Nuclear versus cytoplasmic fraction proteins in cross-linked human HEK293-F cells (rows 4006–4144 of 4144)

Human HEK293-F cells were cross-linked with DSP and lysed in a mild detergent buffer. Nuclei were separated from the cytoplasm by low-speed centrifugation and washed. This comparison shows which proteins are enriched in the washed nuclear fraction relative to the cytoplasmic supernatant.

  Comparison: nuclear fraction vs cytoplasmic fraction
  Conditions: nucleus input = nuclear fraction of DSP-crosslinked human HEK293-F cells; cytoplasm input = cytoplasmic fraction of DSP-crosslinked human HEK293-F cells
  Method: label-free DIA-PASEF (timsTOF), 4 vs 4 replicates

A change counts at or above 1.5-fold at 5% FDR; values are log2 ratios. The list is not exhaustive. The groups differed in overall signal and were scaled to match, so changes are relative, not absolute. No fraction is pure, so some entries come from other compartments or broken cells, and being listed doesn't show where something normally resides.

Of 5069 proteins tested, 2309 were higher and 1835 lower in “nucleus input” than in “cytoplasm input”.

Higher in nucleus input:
  PIP5K1A [+0.7, 4/4 agree]
  TP53BP2 [+0.7, 4/4 agree]
  DDB1 [+0.7, 4/4 agree]
  KPNA2 [+0.7, 4/4 agree]
  MBOAT7 [+0.7, 4/4 agree]
  MRPL9 [+0.7, 4/4 agree]
  GRAMD1A [+0.7, 4/4 agree]
  MRPL40 [+0.7, 4/4 agree]
  VRK1 [+0.7, 4/4 agree]
  TRIM65 [+0.7, 4/4 agree]
  YIF1A [+0.7, 4/4 agree]
  PUS7L [+0.7, 3/3 agree]
  DAG1 [+0.7, 4/4 agree]
  YBX3 [+0.7, 4/4 agree]
  CACUL1 [+0.7, 4/4 agree]
  MAGED4 [+0.7, 4/4 agree]
  C3orf38 [+0.7, 4/4 agree]
  PIK3R1 [+0.7, 3/3 agree]
  SRPK2 [+0.7, 4/4 agree]
  PPP4R3A [+0.7, 4/4 agree]
  MARCHF5 [+0.7, 4/4 agree]
  CASP2 [+0.7, 4/4 agree]
  FLCN [+0.7, 4/4 agree]
  CSNK1E [+0.7, 4/4 agree]
  KPNA4 [+0.7, 4/4 agree]
  AP2M1 [+0.7, 4/4 agree]
  PYCR2 [+0.7, 4/4 agree]
  DNM1L [+0.7, 4/4 agree]
  CLTA [+0.7, 4/4 agree]
  ANAPC11 [+0.7, 2/2 agree]
  GRB10 [+0.7, 4/4 agree]
  CDC6 [+0.7, 2/2 agree]
  BCKDK [+0.7, 4/4 agree]
  ASF1A [+0.7, 4/4 agree]
  CSPG4 [+0.7, 4/4 agree]
  GINS4 [+0.7, 4/4 agree]
  NDUFS4 [+0.7, 3/3 agree]
  VPS26C [+0.7, 4/4 agree]
  AMZ2 [+0.7, 4/4 agree]
  EYA3 [+0.7, 4/4 agree]
  LIMD1 [+0.7, 4/4 agree]
  DCAF15 [+0.7, 3/3 agree]
  LASP1 [+0.7, 4/4 agree]
  MRPL44 [+0.7, 4/4 agree]
  MRPL45 [+0.7, 4/4 agree]
  UPP1 [+0.7, 4/4 agree]
  EMC4 [+0.7, 4/4 agree]
  SHISA2 [+0.7, 3/3 agree]
  PFKFB3 [+0.7, 2/2 agree]
  CEP85 [+0.7, 4/4 agree]
  CDC42BPB [+0.6, 4/4 agree]
  AKAP9 [+0.6, 4/4 agree]
  EEA1 [+0.6, 4/4 agree]
  CXADR [+0.6, 4/4 agree]
  TRIM71 [+0.6, 3/3 agree]
  XXYLT1 [+0.6, 4/4 agree]
  MRPL28 [+0.6, 4/4 agree]
  ATP6V0A1 [+0.6, 4/4 agree]
  PAAT [+0.6, 3/3 agree]
  ERC1 [+0.6, 4/4 agree]
  CDC16 [+0.6, 4/4 agree]
  TNKS1BP1 [+0.6, 4/4 agree]
  MRPL50 [+0.6, 4/4 agree]
  ACBD5 [+0.6, 2/2 agree]
  MCC [+0.6, 3/3 agree]
  SIRT1 [+0.6, 4/4 agree]
  SSR1 [+0.6, 4/4 agree]
  RPS6KA5 [+0.6, 3/3 agree]
  SHROOM2 [+0.6, 4/4 agree]
  MRPL13 [+0.6, 4/4 agree]
  GNAQ [+0.6, 3/3 agree]
  L1RE1 [+0.6, 4/4 agree]
  COG8 [+0.6, 4/4 agree]
  SASS6 [+0.6, 4/4 agree]
  EXT2 [+0.6, 4/4 agree]
  MRPS18B [+0.6, 4/4 agree]
  LRCH1 [+0.6, 4/4 agree]
  DHX30 [+0.6, 4/4 agree]
  POMGNT2 [+0.6, 4/4 agree]
  CWF19L1 [+0.6, 4/4 agree]
  STX6 [+0.6, 3/3 agree]
  WDR48 [+0.6, 4/4 agree]
  STX4 [+0.6, 4/4 agree]
  RRN3 [+0.6, 4/4 agree]
  EMC3 [+0.6, 4/4 agree]
  AMOTL2 [+0.6, 4/4 agree]
  STAU2 [+0.6, 4/4 agree]
  SLC25A6 [+0.6, 4/4 agree]
  WDR26 [+0.6, 4/4 agree]
  SELENOH [+0.6, 4/4 agree]
  R3HDM1 [+0.6, 2/2 agree]
  YIPF5 [+0.6, 4/4 agree]
  TRMT2A [+0.6, 4/4 agree]
  USP11 [+0.6, 4/4 agree]
  CABLES1 [+0.6, 2/2 agree]
  UBXN7 [+0.6, 4/4 agree]
  COX20 [+0.6, 4/4 agree]
  HOMER3 [+0.6, 3/3 agree]
  CUL4A [+0.6, 4/4 agree]
  FLNA [+0.6, 4/4 agree]
  DNA2 [+0.6, 4/4 agree]
  FBXO7 [+0.6, 4/4 agree]

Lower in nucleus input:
  CUL2 [-0.7, 4/4 agree]
  RPL10A [-0.6, 4/4 agree]
  MAD2L1 [-0.6, 4/4 agree]
  DCTN4 [-0.6, 4/4 agree]
  IFT172 [-0.6, 2/2 agree]
  MYO5A [-0.6, 3/3 agree]
  FPGS [-0.6, 4/4 agree]
  AGTPBP1 [-0.6, 2/2 agree]
  CASP9 [-0.6, 2/2 agree]
  ENDOG [-0.6, 4/4 agree]
  CNOT1 [-0.6, 4/4 agree]
  KNTC1 [-0.6, 4/4 agree]
  RPL23 [-0.6, 4/4 agree]
  COMMD2 [-0.6, 4/4 agree]
  GIGYF2 [-0.6, 4/4 agree]
  RANBP3 [-0.6, 4/4 agree]
  DNAJA1 [-0.6, 4/4 agree]
  PHKA2 [-0.6, 2/2 agree]
  NOA1 [-0.6, 2/2 agree]
  MAGED1 [-0.6, 4/4 agree]
  FNBP1L [-0.6, 2/2 agree]
  PROCR [-0.6, 2/2 agree]
  FYCO1 [-0.6, 2/2 agree]
  TSC2 [-0.6, 4/4 agree]
  CHMP2A [-0.6, 4/4 agree]
  HK1 [-0.6, 4/4 agree]
  RPL35A [-0.6, 4/4 agree]
  PKN2 [-0.6, 4/4 agree]
  SNF8 [-0.6, 3/3 agree]
  SNAPIN [-0.6, 3/3 agree]
  IKBKB [-0.6, 3/3 agree]
  PSMD10 [-0.6, 4/4 agree]
  STK38 [-0.6, 4/4 agree]
  HTRA2 [-0.6, 4/4 agree]
  CLASP2 [-0.6, 4/4 agree]
  CNOT2 [-0.6, 4/4 agree]
  PNMA2 [-0.6, 4/4 agree]